Protein content of the total membrane fraction of Bacteroides thetaiotaomicron (1 to 535 of 3212)

Wild-type Bacteroides thetaiotaomicron, a human gut symbiont, was grown anaerobically in rich medium, and the total membrane fraction (inner plus outer membrane) was isolated from the cells. In this Gram-negative bacterium the outer membrane holds β-barrel proteins and many surface-exposed lipoproteins, including the SusC/SusD nutrient-uptake systems typical of Bacteroidota.

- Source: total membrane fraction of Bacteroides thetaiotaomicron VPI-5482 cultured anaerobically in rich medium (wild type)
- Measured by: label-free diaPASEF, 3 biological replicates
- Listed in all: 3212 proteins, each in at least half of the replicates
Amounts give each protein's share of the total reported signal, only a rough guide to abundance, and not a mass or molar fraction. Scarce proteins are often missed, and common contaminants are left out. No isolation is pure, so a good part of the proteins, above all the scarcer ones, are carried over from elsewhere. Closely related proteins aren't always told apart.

rank	gene	description	amount (ppm)
1	BT_0066	Major outer membrane protein OmpA	12000
2	BT_3054	Succinate dehydrogenase flavoprotein subunit	9300
3	BT_2844	TPR domain protein	7900
4	BT_2272	Chromosome partition protein Smc	7700
5	rpsB	Small ribosomal subunit protein uS2	7600
6	BT_0418	Outer membrane porin F	6900
7	BT_3561	DUF5689 domain-containing protein	6800
8	nqrF	Na(+)-translocating NADH-quinone reductase subunit F	6700
9	rpsK	Small ribosomal subunit protein uS11	6400
10	BT_0504	TonB-dependent outer membrane receptor	6400
11	BT_0410	Sporulation related	6400
12	nqrA	Na(+)-translocating NADH-quinone reductase subunit A	6300
13	BT_1760	Glycoside hydrolase family 32	6300
14	rpsJ	Small ribosomal subunit protein uS10	5800
15	BT_3981	Uncharacterized protein	5800
16	BT_3742	DUF5018 domain-containing protein	5700
17	BT_0227	OMP_b-brl domain-containing protein	5700
18	BT_3562	Endonuclease YhcR N-terminal domain-containing protein	5400
19	rplD	Large ribosomal subunit protein uL4	5300
20	rplQ	Large ribosomal subunit protein bL17	5200
21	rpsC	Small ribosomal subunit protein uS3	5100
22	BT_1998	Anaerobic ribonucleoside-triphosphate reductase	5000
23	BT_3055	Succinate dehydrogenase iron-sulfur protein	4900
24	BT_0657	DNA helicase	4900
25	secD	Multifunctional fusion protein	4900
26	rplF	Large ribosomal subunit protein uL6	4800
27	BT_1194	Outer membrane protein, OmpA family	4800
28	BT_4614	DUF306 domain-containing protein	4800
29	BT_1613	Outer membrane chaperone Skp (OmpH)	4700
30	rplP	Large ribosomal subunit protein uL16	4700
31	BT_1763	SusC homolog	4700
32	BT_1895	Uncharacterized protein	4700
33	BT_1762	SusD homolog	4600
34	BT_0645	OMP_b-brl domain-containing protein	4600
35	BT_1391	Bacterial outer membrane protein	4500
36	BT_2059	Protein TonB	4300
37	tuf	Elongation factor Tu	4300
38	BT_2977	Peptidyl-prolyl cis-trans isomerase	4200
39	BT_1955	Putative cell wall biogenesis protein	4200
40	BT_1896	Putative cell surface antigen	4200
41	BT_2365	SusD homolog	4100
42	BT_2052	Putative membrane protein	4100
43	rplT	Large ribosomal subunit protein bL20	4000
44	BT_4378	Protein-export membrane protein SecG	4000
45	BT_3852	Major outer membrane protein OmpA	3900
46	secY	Protein translocase subunit SecY	3900
47	BT_1574	Putative outer membrane protein	3900
48	BT_4263	Glyceraldehyde-3-phosphate dehydrogenase	3900
49	BT_4371	Peptidyl-prolyl cis-trans isomerase	3800
50	BT_2437	DUF4136 domain-containing protein	3800
51	BT_3053	Putative cytochrome B subunit	3700
52	rpsG	Small ribosomal subunit protein uS7	3600
53	BT_2260	Outer membrane protein Omp121	3600
54	BT_2268	SusC homolog	3500
55	BT_2157	3-keto-disaccharide hydrolase	3500
56	rpmB	Large ribosomal subunit protein bL28	3500
57	BT_2264	Outer membrane protein Omp121	3500
58	rpsH	Small ribosomal subunit protein uS8	3400
59	rplA	Large ribosomal subunit protein uL1	3400
60	BT_2055	Putative biopolymer transport protein	3400
61	BT_1686	Propionyl-CoA carboxylase beta chain	3300
62	rpsS	Small ribosomal subunit protein uS19	3300
63	BT_0502	TonB-dependent outer membrane receptor	3300
64	BT_3866	Carbamoyl-phosphate synthase (glutamine-hydrolyzing)	3300
65	rplM	50S ribosomal protein L13	3300
66	rpsQ1	Small ribosomal subunit protein uS17A	3200
67	BT_3560	TonB-dependent receptor	3200
68	BT_1476	Aspartate aminotransferase	3100
69	BT_1761	DUF4960 domain-containing protein	3100
70	rpsD	Small ribosomal subunit protein uS4	3100
71	rpsL	Small ribosomal subunit protein uS12	3000
72	BT_2053	Biopolymer transporter ExbD	3000
73	BT_1486	Quinoprotein amine dehydrogenase-like protein	3000
74	BT_2263	Putative lipoprotein	3000
75	BT_4345	30S ribosomal protein S1	3000
76	BT_3338	AcrB/AcrD family multidrug resistance protein	2900
77	nqrC	Na(+)-translocating NADH-quinone reductase subunit C	2900
78	BT_4592	Sec translocon accessory complex subunit YajC	2900
79	rpsR	Small ribosomal subunit protein bS18	2900
80	BT_3223	Outer membrane protein beta-barrel domain-containing protein	2800
81	BT_1487	Quinonprotein alcohol dehydrogenase-like protein	2800
82	rplB	Large ribosomal subunit protein uL2	2800
83	BT_3743	DUF5018 domain-containing protein	2700
84	rplC	Large ribosomal subunit protein uL3	2700
85	rpsI	Small ribosomal subunit protein uS9	2700
86	rpsM	Small ribosomal subunit protein uS13	2700
87	BT_3339	AcrA/AcrE family multidrug resistance protein	2700
88	rplU	Large ribosomal subunit protein bL21	2700
89	rplV	Large ribosomal subunit protein uL22	2700
90	BT_3129	Putative flagellar motor protein MotB	2600
91	BT_2269	SusD homolog	2600
92	rpsE	Small ribosomal subunit protein uS5	2600
93	BT_2438	OMP_b-brl domain-containing protein	2600
94	BT_1952	Fe3+ ABC transporter, periplasmic iron-binding protein	2600
95	BT_3901a	Conserved hypothetical membrane protein	2400
96	rplS	Large ribosomal subunit protein bL19	2400
97	mscL	Large-conductance mechanosensitive channel	2400
98	BT_1491	DUF4465 domain-containing protein	2400
99	BT_1499	DNA-binding protein HU	2300
100	BT_1185	OmpA-related protein	2300
101	rplK	Large ribosomal subunit protein uL11	2300
102	BT_1292	Thiol:disulfide interchange protein	2300
103	BT_2573	Glutamate/gamma-aminobutyrate anti-porter	2300
104	BT_0646	OMP_b-brl_2 domain-containing protein	2200
105	BT_3386	ABC transporter, ATP-binding protein	2200
106	BT_3337	Outer membrane protein oprM, multidrug resistance protein	2200
107	BT_2262	DUF5012 domain-containing protein	2200
108	BT_0909	von Willebrand factor-like, type A	2200
109	rplL	Large ribosomal subunit protein bL12	2200
110	acpP	Acyl carrier protein	2100
111	BT_2259	Putative lipoprotein	2100
112	BT_1799	Putative vitamin B12 receptor	2100
113	rho	Transcription termination factor Rho	2100
114	rplN	Large ribosomal subunit protein uL14	2100
115	rplY	Large ribosomal subunit protein bL25	2100
116	BT_1552	SusC homolog	2000
117	BT_0177	Lipoprotein	2000
118	fusA	Elongation factor G	2000
119	BT_1747	Pyruvate-flavodoxin oxidoreductase	2000
120	BT_3811	Putative endothelin-converting enzyme	2000
121	yidC	Membrane protein insertase YidC	2000
122	rplO	Large ribosomal subunit protein uL15	2000
123	BT_1954	Putative surface layer protein	1900
124	rpmE2	Large ribosomal subunit protein bL31B	1900
125	BT_3727	Exo-alpha-sialidase	1900
126	BT_2261	Lipid-binding hydrolase	1900
127	BT_1488	Putative cell surface protein	1900
128	BT_1337	Putative aminopeptidase C	1900
129	BT_1312	Serine protease	1800
130	BT_4254	Putative TPR domain protein	1800
131	BT_4212	Putative LemA protein	1800
132	BT_0225	Outer membrane protein beta-barrel domain-containing protein	1800
133	BT_0924	S-layer domain containing protein	1800
134	BT_3612	Peptidyl-prolyl cis-trans isomerase	1800
135	BT_4693	Cation efflux system protein	1700
136	BT_1798	DUF4925 domain-containing protein	1700
137	BT_4695	Outer membrane efflux protein	1700
138	atpE	ATP synthase subunit c	1700
139	groEL	Chaperonin GroEL	1700
140	BT_4373	Putative lipoprotein	1700
141	BT_3789	SusD homolog	1700
142	BT_2364	SusC homolog	1700
143	nqrE	Na(+)-translocating NADH-quinone reductase subunit E	1700
144	rplE	Large ribosomal subunit protein uL5	1600
145	BT_4480	Putative cell surface protein	1600
146	BT_0907	BatA	1600
147	BT_1953	Putative TonB-linked outer membrane receptor	1600
148	rpsO	Small ribosomal subunit protein uS15	1600
149	BT_3725	Putative outer membrane protein	1600
150	BT_0174	NifU homolog involved in Fe-S cluster formation	1600
151	BT_0316	Putative hemin receptor	1600
152	rny	Ribonuclease Y	1600
153	rpsN	Small ribosomal subunit protein uS14	1600
154	BT_1847	Transcriptional regulator, AraC/XylS family	1600
155	BT_1737	Putative secreted protein	1600
156	BT_3222	DUF4848 domain-containing protein	1500
157	BT_3413	DUF5723 domain-containing protein	1500
158	BT_0910	Magnesium chelatase, subunit I	1500
159	BT_0587	Prolyl oligopeptidase family protein	1500
160	BT_0988	Magnesium-transporting ATPase, P-type 1	1500
161	BT_1765	Levanase (2,6-beta-D-fructofuranosidase)	1500
162	BT_2850	Putative two-component system sensor histidine kinase	1500
163	BT_0591	DUF3078 domain-containing protein	1500
164	rpsT	Small ribosomal subunit protein bS20	1500
165	BT_2170	Lipoprotein	1500
166	BT_3745	PCMD domain-containing protein	1500
167	BT_4306	DUF4270 domain-containing protein	1500
168	BT_1687	Sodium pump decarboxylase, gamma subunit	1500
169	BT_4475	Uncharacterized protein	1400
170	BT_2564	AhpC/TSA family protein	1400
171	rplX	Large ribosomal subunit protein uL24	1400
172	BT_2687	Cation efflux system protein	1400
173	BT_2816	TPR domain-containing protein	1400
174	BT_2001	Zinc metalloprotease	1400
175	BT_4367	Putative outer membrane protein	1400
176	BT_0875	Beta-ureidopropionase	1400
177	guaB	Inosine-5'-monophosphate dehydrogenase	1400
178	nuoB	NADH-quinone oxidoreductase subunit B	1400
179	floA	Flotillin-like protein FloA	1400
180	BT_2817	Putative TonB-dependent receptor	1400
181	BT_1345	Glycosyltransferase	1400
182	BT_4738	Formate C-acetyltransferase	1300
183	rplR	Large ribosomal subunit protein uL18	1300
184	BT_0216	Putative rubrerythrin	1300
185	pnp	Polyribonucleotide nucleotidyltransferase	1300
186	BT_1356	Putative capsule polysaccharide export protein	1300
187	rplI	Large ribosomal subunit protein bL9	1300
188	BT_1198	LemA protein	1300
189	BT_2736	Ribosomal protein L10	1300
190	dnaK	Chaperone protein DnaK	1300
191	BT_0904	Protein BatD	1300
192	BT_4376	Lipopolysaccharide-assembly	1300
193	BT_3336	UDP-N-acetylglucosamine acetyltransferase	1200
194	rnfG	Ion-translocating oxidoreductase complex subunit G	1200
195	BT_4047	Alpha-2-macroglobulin-like protein	1200
196	BT_3181	Putative sulfate transporter, permease	1200
197	rpmI	Large ribosomal subunit protein bL35	1200
198	BT_1553	SusD homolog	1200
199	BT_2142	MlaD domain-containing protein	1200
200	BT_1293	Alpha-glucan phosphorylase	1200
201	BT_1956	Putative cell surface protein	1200
202	BT_2747	3-deoxy-D-manno-octulosonic acid transferase	1200
203	glmS	Glutamine--fructose-6-phosphate aminotransferase [isomerizing]	1200
204	nqrB	Na(+)-translocating NADH-quinone reductase subunit B	1200
205	BT_0906	VWFA domain-containing protein	1200
206	BT_3147	Fimbrillin family protein	1200
207	BT_0416	Possible sulfotransferase	1100
208	BT_3998	GTP pyrophosphokinase	1100
209	BT_1688	Biotin carboxyl carrier protein (BCCP)	1100
210	BT_3810	Putative endothelin-converting enzyme	1100
211	ftsH	ATP-dependent zinc metalloprotease FtsH	1100
212	BT_1373	Ferritin	1100
213	BT_3319	Signal peptidase I	1100
214	rnfC	Ion-translocating oxidoreductase complex subunit C	1100
215	rpsF	Small ribosomal subunit protein bS6	1100
216	pfkA2	ATP-dependent 6-phosphofructokinase 2	1100
217	BT_1879	Protease IV	1100
218	BT_2686	Putative cation efflux transporter	1100
219	rpmG	Large ribosomal subunit protein bL33	1100
220	BT_4259	Carboxy-terminal processing protease	1100
221	BT_0815	DUF3332 domain-containing protein	1100
222	purL	Phosphoribosylformylglycinamidine synthase	1100
223	BT_0173	GGGtGRT protein	1100
224	BT_2043	DUF6249 domain-containing protein	1000
225	BT_4129	Outer membrane assembly protein	1000
226	BT_0304	Acriflavine resistance protein A	1000
227	BT_0573	Lipoprotein protein, putative	1000
228	BT_4674	DUF4738 domain-containing protein	1000
229	BT_3629	Lipoprotein	1000
230	rpoC	DNA-directed RNA polymerase subunit beta'	1000
231	BT_0925	ABC transporter, ATP-binding protein	1000
232	BT_2095	Putative surface layer protein	1000
233	BT_1551	Peptidase M1A and M12B	1000
234	BT_0813	TonB	1000
235	BT_3912	Chromosome segregation protein SMC	990
236	BT_2126	Uncharacterized protein	990
237	BT_1530	Putative outer membrane protein OprM	980
238	BT_3893	DUF975 family protein	980
239	gdhA	Glutamate dehydrogenase	980
240	BT_2166	Two-component system sensor histidine kinase	980
241	BT_0908	Putative conserved membrane exported protein	980
242	rpoB	DNA-directed RNA polymerase subunit beta	970
243	BT_2834	Peptidyl-dipeptidase	970
244	BT_0323	Outer membrane protein beta-barrel domain-containing protein	960
245	BT_3558	Putative endonuclease	960
246	BT_2528	Putative Na+-dependent phosphate transporter	950
247	hisS	Histidine--tRNA ligase	950
248	BT_2688	Outer membrane efflux protein	950
249	BT_0539	Putative Na+/sulphate transporter	950
250	pckA	Phosphoenolpyruvate carboxykinase (ATP)	940
251	BT_3802	Peptidyl-prolyl cis-trans isomerase	930
252	BT_3744	OMP_b-brl_2 domain-containing protein	920
253	BT_1333	Putative dihydropyrimidine dehydrogenase	920
254	BT_1440	SusC homolog	920
255	BT_1689	Oxaloacetate decarboxylase beta chain	920
256	BT_0186	Thiol:disulfide interchange protein dsbD	910
257	BT_3325	Outer membrane protein	900
258	BT_3872	Pseudouridine synthase	900
259	BT_1327	Putative alkaline phosphatase	900
260	BT_2125	Putative lipoprotein	890
261	mreB	Cell shape-determining protein MreB	890
262	BT_4699	Putative hydrolase, haloacid dehalogenase-like hydrolase	880
263	BT_0613	Putative membrane protein involved in polysaccharide export	880
264	BT_2541	P-type Ca(2+) transporter	870
265	BT_1691	Fructose-bisphosphate aldolase	870
266	BT_2389	Putative transport protein	870
267	tatA	Sec-independent protein translocase protein TatA	870
268	hisG	ATP phosphoribosyltransferase	870
269	BT_0409	Putative short-chain dehydrogenase	870
270	BT_3660	Transcriptional regulator	860
271	BT_1846	Putative dipeptidyl-peptidase III	860
272	BT_1439	SusD homolog	850
273	nuoC	NADH-quinone oxidoreductase subunit C/D	850
274	BT_0261	Uncharacterized protein	850
275	BT_4261	DUF4847 domain-containing protein	840
276	BT_0614	Putative tyrosine-protein kinase in cps region	840
277	BT_3247	DUF2723 domain-containing protein	840
278	BT_0370	Galactokinase	840
279	BT_4563	Calcium-binding protein P	830
280	BT_3783	Putative endonuclease/exonuclease/phosphatase family protein	820
281	lpxC/fabZ	Bifunctional enzyme LpxC/FabZ	820
282	BT_4694	Cation efflux system protein	820
283	rpsP	Small ribosomal subunit protein bS16	820
284	BT_3638	Na+/H+ anti-porter	810
285	BT_1074	OMP_b-brl domain-containing protein	810
286	BT_3723	Putative outer membrane protein OmpH	810
287	BT_4114	SusC homolog	810
288	BT_2526	Transmembrane protein	800
289	rpoA	DNA-directed RNA polymerase subunit alpha	790
290	BT_0905	Uncharacterized protein	790
291	BT_3984	SusD homolog	780
292	BT_1039	SusD homolog	780
293	BT_1073	DUF4136 domain-containing protein	770
294	BT_3983	SusC homolog	770
295	htpG	Chaperone protein HtpG	770
296	mdh	Malate dehydrogenase	760
297	rpmD	Large ribosomal subunit protein uL30	760
298	BT_3568	SusD homolog	760
299	BT_0903	BatE, TRP domain containing protein	760
300	BT_4247	SusC homolog	760
301	BT_4193	Dipeptidyl peptidase IV	750
302	BT_1086	Putative oligopeptide transporter	750
303	BT_1296	V-type ATP synthase subunit I	750
304	BT_1696	Oxaloacetate decarboxylase beta chain	750
305	BT_3964	Putative secretory protein	750
306	BT_4379	Putative oxalate:formate antiporter	750
307	BT_3944	Putative chloride channel protein	740
308	BT_3067	Quinoprotein amine dehydrogenase	740
309	BT_2753	Putative transmembrane protein	740
310	BT_4334	FtsK/SpoIIIE family protein	740
311	BT_3478	Integrase	730
312	ffh	Signal recognition particle protein	730
313	recA	Protein RecA	730
314	BT_1485	DUF5106 domain-containing protein	730
315	guaA1	GMP synthase [glutamine-hydrolyzing] 1	730
316	BT_3233	Galactose mutarotase-like protein	730
317	BT_2497	Membrane fusion efflux protein	730
318	BT_3958	SusC homolog	730
319	BT_3236	DUF4302 domain-containing protein	730
320	BT_4327	DUF4836 family protein	730
321	BT_2369	Putative lipoprotein	720
322	BT_3238	SusD homolog	720
323	BT_1697	Pyruvate carboxylase subunit B	710
324	lgt	Phosphatidylglycerol--prolipoprotein diacylglyceryl transferase	700
325	BT_4361	Tetratricopeptide repeat protein	700
326	BT_3302	Two-component system sensor histidine kinase/response regulator, hybrid (One-component system)	700
327	BT_1911	7-alpha-hydroxysteroid dehydrogenase	690
328	nuoA	NADH-quinone oxidoreductase subunit A	690
329	BT_1298	V-type ATP synthase subunit B	690
330	BT_0260	Acyltransferase family protein	690
331	BT_2479	Iron-regulated protein A	690
332	BT_0658	Gly-zipper_Omp domain-containing protein	680
333	psd	Phosphatidylserine decarboxylase proenzyme	680
334	BT_2409	Putative TonB-dependent outer membrane protein	680
335	BT_1435	YtxH domain-containing protein	680
336	infB	Translation initiation factor IF-2	670
337	BT_1740	OMP_b-brl domain-containing protein	670
338	BT_0128	DUF4296 domain-containing protein	670
339	BT_1695	Outer membrane efflux protein	670
340	BT_1352	Glycoside transferase family 4	660
341	BT_1091	Cation-transporting ATPase pacS	660
342	BT_2946	Glycoside transferase family 4	660
343	eno	Enolase	660
344	BT_2450	Lipoprotein	660
345	BT_1088	Type IX secretion system protein PorV domain-containing protein	660
346	BT_3240	SusC homolog	660
347	BT_1939	Putative outer membrane receptor	660
348	BT_3716	Rhodanese-like protein	660
349	BT_2257	Lipoprotein, putative	660
350	BT_0761	DUF3352 domain-containing protein	650
351	BT_1976a	Putative lipoprotein	650
352	BT_1592	Ferrous iron transport protein B	650
353	pgk	Phosphoglycerate kinase	640
354	BT_1204	Carboxypeptidase-like regulatory domain-containing protein	640
355	BT_0911	Putative integration host factor IHF alpha subunit	640
356	BT_1583	Thioredoxin domain-containing protein	630
357	BT_2013	Putative phosphohydrolase	630
358	BT_3183	DUF4884 domain-containing protein	630
359	BT_2434	Pyridine nucleotide-disulphide oxidoreductase	630
360	BT_4220	Flotillin-like protein	620
361	pheS	Phenylalanine--tRNA ligase alpha subunit	620
362	BT_0251	Dolichol-phosphate mannosyltransferase	620
363	BT_4048	HYDIN/VesB/CFA65-like Ig-like domain-containing protein	620
364	alaS	Alanine--tRNA ligase	620
365	BT_2074	Ketol-acid reductoisomerase	620
366	BT_0975	ThrE domain-containing protein	610
367	BT_3551	Putative zinc protease	610
368	BT_3569	SusC homolog	610
369	BT_0695	ABC transporter, permease protein	600
370	gyrB	DNA gyrase subunit B	600
371	BT_0743	Penicillin-insensitive transglycosylase	600
372	BT_4526	Metallophosphoesterase	590
373	BT_2845	Possible thiol-disulfide oxidoreductase	590
374	BT_0641	Lipoprotein	590
375	BT_3807	Putative outer membrane protein	580
376	pheT	Phenylalanine--tRNA ligase beta subunit	580
377	BT_4322	DAGKc domain-containing protein	580
378	BT_1328	DUF3078 domain-containing protein	580
379	BT_0305	Putative aminoglycoside efflux pump (Acriflavine resistance protein)	580
380	BT_1227	Uncharacterized protein	580
381	atpF	ATP synthase subunit b	570
382	BT_1490	YncE family protein	570
383	BT_3960	Alpha-1,2-mannosidase-like protein	570
384	BT_3241	SusD homolog	570
385	BT_2548	Leucine aminopeptidase	570
386	tsf	Elongation factor Ts	570
387	BT_0406	Uncharacterized protein	570
388	BT_1789	Aminopeptidase	570
389	BT_2662	Alpha-galactosidase	570
390	BT_0926	ABC-type transport, permease protein	570
391	BT_3919	Putative biopolymer transport protein	570
392	BT_3711	PASTA domain-containing protein	560
393	BT_4564	Glycoside transferase family 2	560
394	secA	Protein translocase subunit SecA	560
395	BT_1301	ATP synthase subunit E	560
396	BT_1757	Fructokinase	560
397	BT_1038	Putative secreted endoglycosidase	560
398	BT_4608	Inner membrane component domain-containing protein	560
399	BT_0817	Lipoprotein	550
400	BT_1346	Capsule biosynthesis protein capA	550
401	BT_3515	Putatuve glycosylhydrolase	550
402	BT_0821	Putative permease	550
403	BT_1693	Periplasmic linker protein, putative multidrug resistance protein	550
404	mraY	Phospho-N-acetylmuramoyl-pentapeptide-transferase	550
405	BT_3837	ABC transporter ATP-binding protein	550
406	BT_3036	SusC homolog	540
407	BT_3961	DUF4302 domain-containing protein	540
408	BT_3850	Uncharacterized protein	540
409	BT_1908	DUF3829 domain-containing protein	540
410	BT_1268	Transporter, AcrB/D/F family	540
411	BT_0855	Two-component system sensor histidine kinase	530
412	BT_3959	SusD homolog	530
413	BT_1758	Glucose/galactose transporter	530
414	BT_2041	Bacterial Ig-like domain (Group 2)	530
415	BT_0239	Thiol:disulfide interchange protein	520
416	BT_3986	Putative patatin-like protein	520
417	BT_3988	Putative peptidoglycan bound protein	520
418	BT_0224	Lipocalin-like protein	520
419	BT_2796	YfhO family protein	520
420	BT_1573	Porin-like protein	520
421	pfp	Pyrophosphate--fructose 6-phosphate 1-phosphotransferase	520
422	BT_3066	Lipoprotein	520
423	BT_1300	DUF2764 domain-containing protein	510
424	BT_0164	Putative outer membrane protein, alpha-2-macroglobulin-like protein	510
425	BT_4318	ATP-binding protein	510
426	BT_3311	SusD homolog	510
427	rnfE	Ion-translocating oxidoreductase complex subunit E	500
428	BT_0142	Alpha-fucosidase-like protein	500
429	BT_4059	NADH dehydrogenase I, chain M	500
430	BT_1341	UDP-glucose 6-dehydrogenase	500
431	rplW	50S ribosomal protein L23	490
432	BT_3341	Big_5 domain-containing protein	490
433	BT_3724	Cationic outer membrane protein	490
434	BT_4194	Putative integral membrane protein	490
435	dacA	Diadenylate cyclase	490
436	BT_0306	Outer membrane protein oprM	490
437	BT_3848	Peptidyl-prolyl cis-trans isomerase	490
438	BT_2630	Endo/exonuclease/phosphatase domain-containing protein	490
439	BT_3382	DUF5722 domain-containing protein	490
440	BT_4364	DUF4105 domain-containing protein	480
441	BT_4001	Putative chromosome partitioning protein parB	480
442	BT_3313	DUF5125 domain-containing protein	480
443	BT_3841	FKBP-type peptidyl-prolyl cis-transisomerase (Trigger factor)	480
444	BT_3239	SusC homolog	480
445	BT_3381	DUF5722 domain-containing protein	480
446	BT_2841	Pyruvate kinase	480
447	purH	Bifunctional purine biosynthesis protein PurH	480
448	BT_1805	Electron transfer flavoprotein alpha-subunit	480
449	thrS	Threonine--tRNA ligase	470
450	BT_2493	ROK family transcriptional repressor, with glucokinase domain	470
451	BT_1834	Putative hydrogenase	470
452	BT_3312	Glucosylceramidase	470
453	BT_0190	SusC homolog	460
454	BT_0580	Putative H+/peptide symporter	460
455	BT_0557	Carbamoyl-phosphate synthase (glutamine-hydrolyzing)	460
456	BT_3463	DUF4292 domain-containing protein	460
457	BT_3985	Glycoside hydrolase Family 18, chitinase_18	460
458	BT_1070	Predicted phosphoadenosine phosphosulfate reductase	450
459	mltG	Endolytic murein transglycosylase	450
460	BT_0685	Putative Na+/H+ exchanger	450
461	BT_1770	Putative transmembrane protein	450
462	BT_3133	Alpha-galactosidase	450
463	BT_4565	Putative transmembrane protein	440
464	BT_1344	Glycoside transferase family 4	440
465	BT_1489	Vitamin B12 receptor, outer membrane	440
466	BT_2067	Putative NADH:flavin oxidoreductase	440
467	rnfB	Ion-translocating oxidoreductase complex subunit B	440
468	pdxA	4-hydroxythreonine-4-phosphate dehydrogenase	440
469	BT_0873	Putative sulfatase	440
470	BT_1452	Putative outer membrane protein	430
471	BT_0837	ATP-dependent protease	430
472	BT_1538	Peptidoglycan hydrolase	430
473	BT_3977	TonB-dependent receptor domain protein	430
474	BT_2976	Peptidyl-prolyl cis-trans isomerase	430
475	BT_0694	ABC transporter, ATP-binding protein	430
476	BT_3032	N-acetyltransferase	430
477	BT_0328	Porin	430
478	BT_1841	Neutral zinc metallopeptidase	420
479	BT_1037	Concanavalin A-like lectin/glucanase	420
480	BT_2978	Transcriptional regulator	420
481	BT_3625	DUF4857 domain-containing protein	420
482	BT_1600	BexA, membrane proein	420
483	BT_0576	OMP_b-brl_2 domain-containing protein	420
484	BT_1210	Cytochrome D ubiquinol oxidase subunit I	420
485	BT_2274	Uncharacterized protein	420
486	BT_1297	V-type ATP synthase subunit D	410
487	BT_2251	Putative membrane fusion protein	410
488	BT_0900	Putative tetratricopeptide repeat family protein	410
489	BT_1162	Putative outer membrane protein	410
490	BT_3358	3-oxoacyl-[acyl-carrier-protein] synthase 2	410
491	BT_0901	Putative universal stress protein UspA	410
492	BT_1233	DUF3845 domain-containing protein	410
493	BT_1803	FrrB	410
494	murG	UDP-N-acetylglucosamine--N-acetylmuramyl-(pentapeptide) pyrophosphoryl-undecaprenol N-acetylglucosamine transferase	410
495	BT_1502	Surface protein	410
496	BT_1414	Alginate_exp domain-containing protein	410
497	guaA2	Putative GMP synthase [glutamine-hydrolyzing] 2	410
498	BT_4456	Putative electron transport protein	400
499	BT_3249	Putative zinc ABC transporter, zinc-binding protein	400
500	BT_0574	RNA polymerase Rpb6	400
501	grpE	Protein GrpE	400
502	glyQS	Glycine--tRNA ligase	400
503	BT_2165	Two-component system response regulator	400
504	BT_1309	Uncharacterized protein	400
505	infC	Translation initiation factor IF-3	400
506	BT_0498	Lipocalin-like domain-containing protein	400
507	BT_3383	Homeodomain-like protein	400
508	BT_0938	Uncharacterized protein	400
509	BT_1537	Putative NADH dehydrogenase	400
510	BT_3511	DUF3828 domain-containing protein	400
511	BT_0869	Lipocalin-like domain-containing protein	400
512	BT_1536	ABC transporter permease	390
513	BT_1897	Putative lemA protein	390
514	BT_1806	Acyl-CoA dehydrogenase	390
515	BT_1853	Putative sulfatase	390
516	BT_3949	DUF4827 domain-containing protein	390
517	BT_1366	DUF3352 domain-containing protein	390
518	BT_4360	Uncharacterized protein	390
519	BT_1042	SusC homolog	380
520	BT_2083	Lipocalin-like domain-containing protein	380
521	BT_3379	Glycoside transferase family 2	380
522	tatC	Sec-independent protein translocase protein TatC	380
523	BT_3243	DUF4987 domain-containing protein	380
524	BT_3355	Putative auxin-regulated protein	380
525	BT_0831	ATP-dependent RNA helicase	380
526	BT_0149	Peptidase	370
527	BT_2749	Putative membrane-associated HD superfamily hydrolase	370
528	BT_4472	DUF5020 family protein	370
529	BT_1727	Putative transmembrane sensor	370
530	BT_1311	RNA polymerase sigma factor rpoD (Sigma-A)	370
531	BT_3303	ATP-dependent RNA helicase	370
532	BT_1663	Pullulanase	370
533	BT_4060	NADH dehydrogenase I, chain L	370
534	BT_3920	Putative tansport related protein	370
535	BT_1979	Meso-diaminopimelate D-dehydrogenase	370

Outer membrane porin F and OmpA-family proteins rank near the top, alongside a SusC/SusD pair, TonB, the SecY/SecD/SecG translocon, succinate dehydrogenase and the Na+-translocating NADH-quinone reductase. Ribosomal proteins are also prominent, which is common in crude membrane pellets that carry some cytoplasmic material.